## Proteins of urinary extracellular vesicles from healthy women in the proliferative phase of the menstrual cycle (1 to 374 of 1498)

Women volunteers collected first-morning urine daily across a menstrual cycle. Hormone measurements in the urine were used to pick the samples from the proliferative (follicular) phase, the period after menstruation when the endometrium regrows under rising estrogen. Extracellular vesicles were isolated from cleared urine by differential centrifugation followed by size-exclusion chromatography and analysed by label-free shotgun proteomics. Urinary vesicles are shed mainly by cells lining the kidney nephron and the urinary tract, so their cargo reflects those tissues rather than the uterus directly.

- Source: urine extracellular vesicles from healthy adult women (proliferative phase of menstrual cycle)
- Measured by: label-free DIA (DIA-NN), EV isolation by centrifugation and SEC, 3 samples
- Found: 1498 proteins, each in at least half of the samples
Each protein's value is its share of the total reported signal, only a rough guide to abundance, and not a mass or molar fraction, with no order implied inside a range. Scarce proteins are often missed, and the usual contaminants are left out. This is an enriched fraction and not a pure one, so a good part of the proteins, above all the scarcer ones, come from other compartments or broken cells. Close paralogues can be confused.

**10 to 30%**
Gene name	Accession	Name
UMOD	P07911	Uromodulin

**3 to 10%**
Symbol	Accession	Description
GPRC5C	Q9NQ84	G-protein coupled receptor family C group 5 member C
MUC1	P15941	Mucin-1
UBB/UBC	P0CG47	Polyubiquitin-B

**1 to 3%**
Symbol	Accession	Name
ACTB	P60709	Actin, cytoplasmic 1
CD59	P13987	CD59 glycoprotein
GPRC5B	Q9NZH0	G-protein coupled receptor family C group 5 member B
PSCA	O43653	Prostate stem cell antigen
SDCBP	O00560	Syntenin-1

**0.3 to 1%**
Gene name	Accession	Protein
ANXA11	P50995	Annexin A11
AQP2	P41181	Aquaporin-2
BAIAP2	Q9UQB8	BAR/IMD domain-containing adapter protein 2
BROX	Q5VW32	BRO1 domain-containing protein BROX
CD9	P21926	CD9 antigen
CFL1	P23528	Cofilin-1
CHMP1B	Q7LBR1	Charged multivesicular body protein 1b
CHMP2B	Q9UQN3	Charged multivesicular body protein 2b
ENO1	P06733	Alpha-enolase
EPS8	Q12929	Epidermal growth factor receptor kinase substrate 8
EPS8L2	Q9H6S3	Epidermal growth factor receptor kinase substrate 8-like protein 2
EZR	P15311	Ezrin
GGT1	P19440	Glutathione hydrolase 1 proenzyme
GNA11	P29992	Guanine nucleotide-binding protein subunit alpha-11
GNAI2	P04899	Guanine nucleotide-binding protein G(i) subunit alpha-2
GNB2	P62879	Guanine nucleotide-binding protein G(I)/G(S)/G(T) subunit beta-2
GPI	P06744	Glucose-6-phosphate isomerase
GPRC5A	Q8NFJ5	Retinoic acid-induced protein 3
HSPA8	P11142	Heat shock cognate 71 kDa protein
IST1	P53990	IST1 homolog
LGALS3BP	Q08380	Galectin-3-binding protein
MIF	P14174	Macrophage migration inhibitory factor
MSN	P26038	Moesin
PDCD6IP	Q8WUM4	Programmed cell death 6-interacting protein
PODXL	O00592	Podocalyxin
PPIA	P62937	Peptidyl-prolyl cis-trans isomerase A
RAC1	P63000	Ras-related C3 botulinum toxin substrate 1
SDC2	P34741	Syndecan-2
SLC12A1	Q13621	Solute carrier family 12 member 1
SPAST	Q9UBP0	Spastin
UPK1A	O00322	Uroplakin-1a
UPK2	O00526	Uroplakin-2
VPS4B	O75351	Vacuolar protein sorting-associated protein 4B
VTA1	Q9NP79	Vacuolar protein sorting-associated protein VTA1 homolog

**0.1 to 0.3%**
Symbol	Accession	Protein name
ABCB1	P08183	ATP-dependent translocase ABCB1
AGRN	O00468	Agrin
AKR7A2	O43488	Aflatoxin B1 aldehyde reductase member 2
ANPEP	P15144	Aminopeptidase N
ANXA1	P04083	Annexin A1
ANXA5	P08758	Annexin A5
APOD	P05090	Apolipoprotein D
APOH	P02749	Beta-2-glycoprotein 1
ATP1B1	P05026	Sodium/potassium-transporting ATPase subunit beta-1
ATP6V1A	P38606	V-type proton ATPase catalytic subunit A
ATP6V1B1	P15313	V-type proton ATPase subunit B, kidney isoform
BAIAP2L1	Q9UHR4	BAR/IMD domain-containing adapter protein 2-like 1
BASP1	P80723	Brain acid soluble protein 1
C11orf52	Q96A22	Uncharacterized protein C11orf52
CA2	P00918	Carbonic anhydrase 2
CA4	P22748	Carbonic anhydrase 4
CALB1	P05937	Calbindin
CALM1/CALM2/CALM3	P0DP23	Calmodulin-1
CAPG	P40121	Macrophage-capping protein
CAPN7	Q9Y6W3	Calpain-7
CD2AP	Q9Y5K6	CD2-associated protein
CD55	P08174	Complement decay-accelerating factor
CDC42	P60953	Cell division control protein 42 homolog
CDK18	Q07002	Cyclin-dependent kinase 18
CHMP2A	O43633	Charged multivesicular body protein 2a
CHMP4B	Q9H444	Charged multivesicular body protein 4b
CHMP5	Q9NZZ3	Charged multivesicular body protein 5
CHMP6	Q96FZ7	Charged multivesicular body protein 6
CKB	P12277	Creatine kinase B-type
CLIC1	O00299	Chloride intracellular channel protein 1
CRCT1	Q9UGL9	Cysteine-rich C-terminal protein 1
CYBRD1	Q53TN4	Plasma membrane ascorbate-dependent reductase CYBRD1
DPEP1	P16444	Dipeptidase 1
DPP4	P27487	Dipeptidyl peptidase 4
DSP	P15924	Desmoplakin
EEF1A1/EEF1A1P5	P68104	Elongation factor 1-alpha 1
EHD1	Q9H4M9	EH domain-containing protein 1
EHD4	Q9H223	EH domain-containing protein 4
EPS8L1	Q8TE68	Epidermal growth factor receptor kinase substrate 8-like protein 1
FOLR1	P15328	Folate receptor alpha
GAPDH	P04406	Glyceraldehyde-3-phosphate dehydrogenase
GNAS	P63092	Guanine nucleotide-binding protein G(s) subunit alpha isoforms short
GNB1	P62873	Guanine nucleotide-binding protein G(I)/G(S)/G(T) subunit beta-1
GNG12	Q9UBI6	Guanine nucleotide-binding protein G(I)/G(S)/G(O) subunit gamma-12
H2AC4/H2AC11/H2AC7/…	P04908	Histone H2A type 1-B/E
H2BC5/H2BC4/H2BC18/…	P58876	Histone H2B type 1-D
HSPA1A/HSPA1B	P0DMV8	Heat shock 70 kDa protein 1A
IGHA1	P01876	Immunoglobulin heavy constant alpha 1
IGHG2	P01859	Immunoglobulin heavy constant gamma 2
ITM2B	Q9Y287	Integral membrane protein 2B
KIF12	Q96FN5	Kinesin-like protein KIF12
KRAS	P01116	GTPase KRas
LYN	P07948	Tyrosine-protein kinase Lyn
MASP2	O00187	Mannan-binding lectin serine protease 2
MGAM	O43451	Maltase-glucoamylase
MME	P08473	Neprilysin
MVB12A	Q96EY5	Multivesicular body subunit 12A
MYO1C	O00159	Unconventional myosin-Ic
NAPSA	O96009	Napsin-A
NHERF1	O14745	Na(+)/H(+) exchange regulatory cofactor NHE-RF1
PEBP1	P30086	Phosphatidylethanolamine-binding protein 1
PGK1	P00558	Phosphoglycerate kinase 1
PKM	P14618	Pyruvate kinase PKM
PLSCR1	O15162	Phospholipid scramblase 1
PRDX1	Q06830	Peroxiredoxin-1
PROM1	O43490	Prominin-1
PROM2	Q8N271	Prominin-2
PTPRJ	Q12913	Receptor-type tyrosine-protein phosphatase eta
RAB7A	P51149	Ras-related protein Rab-7a
RALB	P11234	Ras-related protein Ral-B
RAP1A	P62834	Ras-related protein Rap-1A
RDX	P35241	Radixin
RHCG	Q9UBD6	Ammonium transporter Rh type C
S100A6	P06703	Protein S100-A6
S100A8	P05109	Protein S100-A8
S100A9	P06702	Protein S100-A9
SDC1	P18827	Syndecan-1
SH3BP4	Q9P0V3	SH3 domain-binding protein 4
SLC12A3	P55017	Solute carrier family 12 member 3
SLC26A4	O43511	Pendrin
SLC44A2	Q8IWA5	Choline transporter-like protein 2
SMIM5	Q71RC9	Small integral membrane protein 5
SNX18	Q96RF0	Sorting nexin-18
SOD1	P00441	Superoxide dismutase [Cu-Zn]
SRI	P30626	Sorcin
STOM	P27105	Stomatin
THY1	P04216	Thy-1 membrane glycoprotein
TMBIM1	Q969X1	Protein lifeguard 3
TMPRSS2	O15393	Transmembrane protease serine 2
TPI1	P60174	Triosephosphate isomerase
TSG101	Q99816	Tumor susceptibility gene 101 protein
TSPAN3	O60637	Tetraspanin-3
TXN	P10599	Thioredoxin
TXNDC17	Q9BRA2	Thioredoxin domain-containing protein 17
VAMP5	O95183	Vesicle-associated membrane protein 5
VASN	Q6EMK4	Vasorin
VAT1	Q99536	Synaptic vesicle membrane protein VAT-1 homolog
VPS28	Q9UK41	Vacuolar protein sorting-associated protein 28 homolog
VPS37D	Q86XT2	Vacuolar protein sorting-associated protein 37D
VPS4A	Q9UN37	Vacuolar protein sorting-associated protein 4A
XPNPEP2	O43895	Xaa-Pro aminopeptidase 2
YES1	P07947	Tyrosine-protein kinase Yes
YWHAB	P31946	14-3-3 protein beta/alpha
YWHAZ	P63104	14-3-3 protein zeta/delta

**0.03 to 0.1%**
Gene	Accession	Protein
ACP1	P24666	Low molecular weight phosphotyrosine protein phosphatase
ACP2	P11117	Lysosomal acid phosphatase
ACTN4	O43707	Alpha-actinin-4
ACY1	Q03154	Aminoacylase-1
AKR1B1	P15121	Aldo-keto reductase family 1 member B1
ALB	P02768	Albumin
ALDH3B1	P43353	Aldehyde dehydrogenase family 3 member B1
ALDOA	P04075	Fructose-bisphosphate aldolase A
ALDOB	P05062	Fructose-bisphosphate aldolase B
AMBP	P02760	Protein AMBP
ANO6	Q4KMQ2	Anoctamin-6
ANXA2	P07355	Annexin A2
ANXA3	P12429	Annexin A3
ANXA4	P09525	Annexin A4
ANXA6	P08133	Annexin A6
ANXA7	P20073	Annexin A7
AQP1	P29972	Aquaporin-1
ARG1	P05089	Arginase-1
ARHGAP18	Q8N392	Rho GTPase-activating protein 18
ARL15	Q9NXU5	ADP-ribosylation factor-like protein 15
ARL3	P36405	ADP-ribosylation factor-like protein 3
ARL8B	Q9NVJ2	ADP-ribosylation factor-like protein 8B
ARRDC1	Q8N5I2	Arrestin domain-containing protein 1
ASAH1	Q13510	Acid ceramidase
ASS1	P00966	Argininosuccinate synthase
ATP12A	P54707	Potassium-transporting ATPase alpha chain 2
ATP1A1	P05023	Sodium/potassium-transporting ATPase subunit alpha-1
ATP6V0A4	Q9HBG4	V-type proton ATPase 116 kDa subunit a 4
ATP6V1E1	P36543	V-type proton ATPase subunit E 1
ATP6V1H	Q9UI12	V-type proton ATPase subunit H
BCAM	P50895	Basal cell adhesion molecule
BCAS1	O75363	Breast carcinoma-amplified sequence 1
BHMT	Q93088	Betaine--homocysteine S-methyltransferase 1
BST2	Q10589	Bone marrow stromal antigen 2
CACNA2D1	P54289	Voltage-dependent calcium channel subunit alpha-2/delta-1
CAPN1	P07384	Calpain-1 catalytic subunit
CAPN5	O15484	Calpain-5
CAPZA1	P52907	F-actin-capping protein subunit alpha-1
CAT	P04040	Catalase
CBR1	P16152	Carbonyl reductase [NADPH] 1
CC2D1A	Q6P1N0	Coiled-coil and C2 domain-containing protein 1A
CD47	Q08722	Leukocyte surface antigen CD47
CD63	P08962	CD63 antigen
CDC42SE2	Q9NRR3	CDC42 small effector protein 2
CEACAM5	P06731	Cell adhesion molecule CEACAM5
CEACAM6	P40199	Cell adhesion molecule CEACAM6
CEACAM7	Q14002	Cell adhesion molecule CEACAM7
CHMP1A	Q9HD42	Charged multivesicular body protein 1a
CHMP4C	Q96CF2	Charged multivesicular body protein 4c
CLU	P10909	Clusterin
CNDP2	Q96KP4	Cytosolic non-specific dipeptidase
CNP	P09543	2',3'-cyclic-nucleotide 3'-phosphodiesterase
CPM	P14384	Carboxypeptidase M
CPNE3	O75131	Copine-3
CPNE8	Q86YQ8	Copine-8
CPVL	Q9H3G5	Probable serine carboxypeptidase CPVL
CRB3	Q9BUF7	Protein crumbs homolog 3
CRKL	P46109	Crk-like protein
CSTB	P04080	Cystatin-B
CTSB	P07858	Cathepsin B
CTSD	P07339	Cathepsin D
CTTN	Q14247	Src substrate cortactin
CYFIP1	Q7L576	Cytoplasmic FMR1-interacting protein 1
CYSRT1	A8MQ03	Cysteine-rich tail protein 1
CYSTM1	Q9H1C7	Cysteine-rich and transmembrane domain-containing protein 1
DDAH1	O94760	N(G),N(G)-dimethylarginine dimethylaminohydrolase 1
DDAH2	O95865	Putative hydrolase DDAH2
DSTN	P60981	Destrin
EEF2	P13639	Elongation factor 2
EGF	P01133	Pro-epidermal growth factor
EIF5A	P63241	Eukaryotic translation initiation factor 5A-1
EVPL	Q92817	Envoplakin
FABP5	Q01469	Fatty acid-binding protein 5
FBP1	P09467	Fructose-1,6-bisphosphatase 1
FKBP1A	P62942	Peptidyl-prolyl cis-trans isomerase FKBP1A
FLOT1	O75955	Flotillin-1
FLOT2	Q14254	Flotillin-2
FRK	P42685	Tyrosine-protein kinase FRK
GLO1	Q04760	Lactoylglutathione lyase
GNA13	Q14344	Guanine nucleotide-binding protein subunit alpha-13
GNAI1	P63096	Guanine nucleotide-binding protein G(i) subunit alpha-1
GNAI3	P08754	Guanine nucleotide-binding protein G(i) subunit alpha-3
GNAQ	P50148	Guanine nucleotide-binding protein G(q) subunit alpha
GNG7	O60262	Guanine nucleotide-binding protein G(I)/G(S)/G(O) subunit gamma-7
GPX4	P36969	Phospholipid hydroperoxide glutathione peroxidase GPX4
GRB2	P62993	Growth factor receptor-bound protein 2
GSN	P06396	Gelsolin
GSTP1	P09211	Glutathione S-transferase P
H1-4	P10412	Histone H1.4
H3C1/H3-3A/H3-4/…	P68431	Histone H3.1
H4C1	P62805	Histone H4
HBA1	P69905	Hemoglobin subunit alpha
HBB	P68871	Hemoglobin subunit beta
HPGD	P15428	15-hydroxyprostaglandin dehydrogenase [NAD(+)]
HPN	P05981	Serine protease hepsin
HRAS	P01112	GTPase HRas
HSP90AB1	P08238	Heat shock protein HSP 90-beta
HSPA2	P54652	Heat shock-related 70 kDa protein 2
HSPA7	P48741	Putative heat shock 70 kDa protein 7
HSPB1	P04792	Heat shock protein beta-1
IDH1	O75874	Isocitrate dehydrogenase [NADP] cytoplasmic
IGHG1	P01857	Immunoglobulin heavy constant gamma 1
IGKC	P01834	Immunoglobulin kappa constant
IGKV3-20	P01619	Immunoglobulin kappa variable 3-20
IGKV4-1	P06312	Immunoglobulin kappa variable 4-1
IGLC2/IGLC3	P0DOY2	Immunoglobulin lambda constant 2
IGLL5	B9A064	Immunoglobulin lambda-like polypeptide 5
JCHAIN	P01591	Immunoglobulin J chain
JUP	P14923	Junction plakoglobin
KNG1	P01042	Kininogen-1
LAMP1	P11279	Lysosome-associated membrane glycoprotein 1
LAMP2	P13473	Lysosome-associated membrane glycoprotein 2
LDHA	P00338	L-lactate dehydrogenase A chain
LDHB	P07195	L-lactate dehydrogenase B chain
LGALS1	P09382	Galectin-1
LGALS3	P17931	Galectin-3
LGALS7	P47929	Galectin-7
LY6D	Q14210	Lymphocyte antigen 6D
MAL2	Q969L2	Protein MAL2
MAPK1	P28482	Mitogen-activated protein kinase 1
MARCKS	P29966	Myristoylated alanine-rich C-kinase substrate
MARCKSL1	P49006	MARCKS-related protein
MDH1	P40925	Malate dehydrogenase, cytoplasmic
MELTF	P08582	Melanotransferrin
MINDY1	Q8N5J2	Ubiquitin carboxyl-terminal hydrolase MINDY-1
MUC5B	Q9HC84	Mucin-5B
MVB12B	Q9H7P6	Multivesicular body subunit 12B
MYL6	P60660	Myosin light polypeptide 6
MYO1D	O94832	Unconventional myosin-Id
NPHS2	Q9NP85	Podocin
NUTF2	P61970	Nuclear transport factor 2
OCC1	Q8TAD7	Overexpressed in colon carcinoma 1 protein
OLFM4	Q6UX06	Olfactomedin-4
PACSIN3	Q9UKS6	Protein kinase C and casein kinase substrate in neurons protein 3
PAK4	O96013	Serine/threonine-protein kinase PAK 4
PARD6B	Q9BYG5	Partitioning defective 6 homolog beta
PARK7	Q99497	Parkinson disease protein 7
PATJ	Q8NI35	InaD-like protein
PDCD10	Q9BUL8	Programmed cell death protein 10
PDZK1	Q5T2W1	Na(+)/H(+) exchange regulatory cofactor NHE-RF3
PEF1	Q9UBV8	Peflin
PELI2	Q9HAT8	E3 ubiquitin-protein ligase pellino homolog 2
PFN1	P07737	Profilin-1
PFN2	P35080	Profilin-2
PGAM1	P18669	Phosphoglycerate mutase 1
PGD	P52209	6-phosphogluconate dehydrogenase, decarboxylating
PGLS	O95336	6-phosphogluconolactonase
PHPT1	Q9NRX4	14 kDa phosphohistidine phosphatase
PIGR	P01833	Polymeric immunoglobulin receptor
PLCD1	P51178	1-phosphatidylinositol 4,5-bisphosphate phosphodiesterase delta-1
PLCG2	P16885	1-phosphatidylinositol 4,5-bisphosphate phosphodiesterase gamma-2
PLPPR1	Q8TBJ4	Phospholipid phosphatase-related protein type 1
PLSCR3	Q9NRY6	Phospholipid scramblase 3
PPL	O60437	Periplakin
PPP1CB	P62140	Serine/threonine-protein phosphatase PP1-beta catalytic subunit
PRDX2	P32119	Peroxiredoxin-2
PRDX5	P30044	Peroxiredoxin-5, mitochondrial
PRDX6	P30041	Peroxiredoxin-6
PRSS8	Q16651	Prostasin
PSAP	P07602	Prosaposin
PTTG1IP	P53801	Pituitary tumor-transforming gene 1 protein-interacting protein
RAB10	P61026	Ras-related protein Rab-10
RAB11B	Q15907	Ras-related protein Rab-11B
RAB13	P51153	Ras-related protein Rab-13
RAB14	P61106	Ras-related protein Rab-14
RAB1A	P62820	Ras-related protein Rab-1A
RAB35	Q15286	Ras-related protein Rab-35
RAB5A	P20339	Ras-related protein Rab-5A
RAB5B	P61020	Ras-related protein Rab-5B
RAB5C	P51148	Ras-related protein Rab-5C
RAB8A	P61006	Ras-related protein Rab-8A
RALA	P11233	Ras-related protein Ral-A
RAPGEF3	O95398	Rap guanine nucleotide exchange factor 3
RHOA	P61586	Transforming protein RhoA
RHOG	P84095	Rho-related GTP-binding protein RhoG
RHPN2	Q8IUC4	Rhophilin-2
RRAS2	P62070	Ras-related protein R-Ras2
S100A11	P31949	Protein S100-A11
S100A16	Q96FQ6	Protein S100-A16
S100P	P25815	Protein S100-P
SARG	Q9BW04	Specifically androgen-regulated gene protein
SCIN	Q9Y6U3	Scinderin
SDC4	P31431	Syndecan-4
SELENBP1	Q13228	Methanethiol oxidase
SERPINA1	P01009	Alpha-1-antitrypsin
SERPINA5	P05154	Plasma serine protease inhibitor
SERPING1	P05155	Plasma protease C1 inhibitor
SLC11A2	P49281	Natural resistance-associated macrophage protein 2
SLC15A2	Q16348	Solute carrier family 15 member 2
SLC2A5	P22732	Solute carrier family 2, facilitated glucose transporter member 5
SLC44A4	Q53GD3	Choline transporter-like protein 4
SLK	Q9H2G2	STE20-like serine/threonine-protein kinase
SMO	Q99835	Protein smoothened
SNAP23	O00161	Synaptosomal-associated protein 23
SRC	P12931	Proto-oncogene tyrosine-protein kinase Src
ST13	P50502	Hsc70-interacting protein
STK10	O94804	Serine/threonine-protein kinase 10
STK24	Q9Y6E0	Serine/threonine-protein kinase 24
STXBP2	Q15833	Syntaxin-binding protein 2
TAOK1	Q7L7X3	Serine/threonine-protein kinase TAO1
TM7SF3	Q9NS93	Transmembrane 7 superfamily member 3
TMC5	Q6UXY8	Transmembrane channel-like protein 5
TMEM192	Q8IY95	Transmembrane protein 192
TMEM52B	Q4KMG9	Transmembrane protein 52B
TMSB4X	P62328	Thymosin beta-4
TOLLIP	Q9H0E2	Toll-interacting protein
TRPV5	Q9NQA5	Transient receptor potential cation channel subfamily V member 5
TSPAN1	O60635	Tetraspanin-1
TSPAN8	P19075	Tetraspanin-8
TSTD1	Q8NFU3	Thiosulfate:glutathione sulfurtransferase
TUBA1C	Q9BQE3	Tubulin alpha-1C chain
TUBA4A	P68366	Tubulin alpha-4A chain
TUBB	P07437	Tubulin beta chain
TUBB4B	P68371	Tubulin beta-4B chain
UBL3	O95164	Ubiquitin-like protein 3
UPK3A	O75631	Uroplakin-3a
VPS36	Q86VN1	Vacuolar protein-sorting-associated protein 36
VPS37B	Q9H9H4	Vacuolar protein sorting-associated protein 37B
VTN	P04004	Vitronectin
WASF2	Q9Y6W5	Actin-binding protein WASF2
WDR1	O75083	WD repeat-containing protein 1
YWHAE	P62258	14-3-3 protein epsilon
YWHAG	P61981	14-3-3 protein gamma
ZDHHC1	Q8WTX9	Palmitoyltransferase ZDHHC1
ZNF185	O15231	Zinc finger protein 185

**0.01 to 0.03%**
Gene	Protein id	Description
PHGDH	O43175	D-3-phosphoglycerate dehydrogenase
UBTD1	Q9HAC8	Ubiquitin domain-containing protein 1

Alongside the exosome markers syntenin-1 (SDCBP) and CD9, the vesicle-budding ESCRT machinery is well represented: VPS4B, VTA1, IST1, CHMP1B, CHMP2B, CHMP5 and ALIX (PDCD6IP). Markers from along the urinary tract appear together, including podocalyxin from glomerular podocytes, uromodulin and the NKCC2 transporter (SLC12A1) from the thick ascending limb, aquaporin-2 from collecting ducts, and uroplakins from the bladder lining. Uromodulin forms large polymers that co-sediment with vesicles, so its leading position partly reflects co-isolation rather than vesicle cargo alone.